**Rattus norvegicus Ndufb11 (NADH dehydrogenase [ubiquinone] 1 beta subcomplex subunit 11, mitochondrial)**

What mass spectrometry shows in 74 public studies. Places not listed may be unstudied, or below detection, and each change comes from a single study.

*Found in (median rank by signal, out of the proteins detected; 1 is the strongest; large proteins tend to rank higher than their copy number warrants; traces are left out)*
• cerebellum molecular layer	no. 190 of 5100 (1 study)
• cerebellar white matter	no. 190 of 4900 (1 study)
• atrial cardiomyocytes	no. 260 of 4400 (1 study)
• tibialis anterior muscle	no. 120 of 640 (1 study)
• kidney tubules	no. 360 of 5900 (1 study)
• heart	no. 270 of 3200 (10 studies, middle half 210 to 390)
• left ventricle	no. 380 of 5400 (1 study)
• submandibular gland	no. 380 of 4700 (1 study)
• heart left ventricle	no. 330 of 3300 (5 studies, 130 to 440)
• kidney	no. 530 of 6200 (4 studies, 380 to 830)
• cerebral cortex	no. 470 of 3900 (1 study)
• right ventricle	no. 550 of 5300 (1 study)
• glomerulus	no. 680 of 6200 (1 study)
• trigeminal ganglion	no. 610 of 4800 (1 study)
• skeletal muscle	no. 540 of 3400 (1 study)
• NR8383 cells	no. 740 of 6000 (1 study)
• brain	no. 670 of 3300 (5 studies, 380 to 1800)
• primitive heart tube	no. 1000 of 7100 (1 study)
• plantaris muscle	no. 410 of 1100 (1 study)
• medial amygdala	no. 880 of 4500 (1 study)
• biotube graft	no. 530 of 1600 (1 study)
• right atrium	no. 1100 of 5700 (1 study)
• left atrium	no. 1100 of 5600 (1 study)
• hippocampus	no. 930 of 3800 (8 studies, middle half 540 to 1500)
• bone marrow mesenchymal stromal cells	no. 1300 of 7300 (1 study)
• cortical neurons	no. 910 of 3300 (2 studies, 510 to 1300)
• primary hepatocytes	no. 770 of 2200 (1 study)
• liver	no. 1000 of 3900 (6 studies, 690 to 1600)
• Sertoli cells	no. 1100 of 4400 (1 study)
• medial prefrontal cortex	no. 1300 of 4500 (1 study)
• INS-1E cells	no. 1500 of 6300 (2 studies, 1400 to 1600)
• cardiomyocytes	no. 1200 of 4000 (3 studies, 240 to 1500)
• heart primordium	no. 1600 of 7200 (1 study)
• nucleus accumbens	no. 1500 of 5900 (2 studies, 1200 to 1800)
• neocortex	no. 1100 of 3300 (1 study)
• spinal dorsal horn	no. 840 of 1700 (1 study)
• lung	no. 2000 of 7600 (2 studies, 1500 to 2500)
• INS-1 cells	no. 1700 of 5000 (1 study)
• spermatocytes	no. 1800 of 4300 (1 study)
• spermatids	no. 1900 of 4200 (1 study)
• colon	no. 1200 of 1800 (1 study)
• cultured neuronal cells	no. 2500 of 6300 (1 study)
• testis	no. 2100 of 4400 (2 studies, 1700 to 2600)
• cardiac fibroblasts	no. 1900 of 2800 (1 study)
• neurointermediate lobe of pituitary	no. 3000 of 7400 (2 studies, 2500 to 3600)
• frontal cortex	no. 2800 of 5800 (2 studies)
• PC12 cells	no. 2400 of 3600 (1 study)

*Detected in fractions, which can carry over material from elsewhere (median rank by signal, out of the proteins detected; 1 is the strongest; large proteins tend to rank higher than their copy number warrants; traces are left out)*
• INS-1E cells, nucleus	no. 450 of 9300 (1 study)
• heart, mitochondria	no. 200 of 790 (1 study)
• hippocampus, synaptosomes	no. 340 of 2100 (1 study)
• kidney, mitochondria	no. 240 of 810 (1 study)
• INS-1E cells, membranes	no. 890 of 9300 (1 study)
• right ventricle, mitochondria	no. 560 of 2500 (1 study)
• L6 myoblasts, membranes	no. 910 of 6200 (1 study)
• liver, microsomes	no. 1200 of 5400 (1 study)

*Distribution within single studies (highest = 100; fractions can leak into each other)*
• left ventricle 100, right ventricle 58, left atrium 24, right atrium 22
• kidney 100, skeletal muscle 76, testis 10, lung 10
• fractions of INS-1E cells: nucleus 100, membranes 25, whole 15, cytoplasm 1

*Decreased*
• angiotumoroid (tumor cells plus microvascular fragments) vs tumor cell spheroid — angiotumoroids of primary rat breast tumor cells co-cultured with adipose-derived microvascular fragments in low-attachment culture vs spheroids of primary rat breast tumor cells grown in low-attachment culture — 1.6× (n=4)
• angiotumoroid (tumor cells plus microvascular fragments) vs microvascular fragment spheroid — angiotumoroids of primary rat breast tumor cells co-cultured with adipose-derived microvascular fragments in low-attachment culture vs spheroids of rat adipose-derived microvascular fragments grown in low-attachment culture — 1.6× (n=4)

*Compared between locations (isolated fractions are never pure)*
• brain vs liver — Rattus norvegicus — 1.7× higher (n=3)
• cardiac fibroblasts vs cardiomyocytes — Rattus norvegicus — 2.2× lower (n=3)
• cytoplasm vs total lysate — Rattus norvegicus INS-1E cells — 30× lower (n=3)
• nucleus vs total lysate — Rattus norvegicus INS-1E cells — 6.3× higher (n=3)
• kidney vs liver — Rattus norvegicus — 1.7× higher (n=3)
• tubules vs glomeruli, after ex vivo perifusion — Rattus norvegicus — 2.8× higher (n=3)
• left atrium vs left ventricle — heart tissue of rats — 4.2× lower (n=3)
• lung vs kidney — Rattus norvegicus — 11× lower (n=4)
• right atrium vs right ventricle — heart tissue of rats — 2.7× lower (n=3)
• testis vs kidney — Rattus norvegicus — 9.8× lower (n=4)
• testis vs liver — Rattus norvegicus — 2.8× lower (n=3)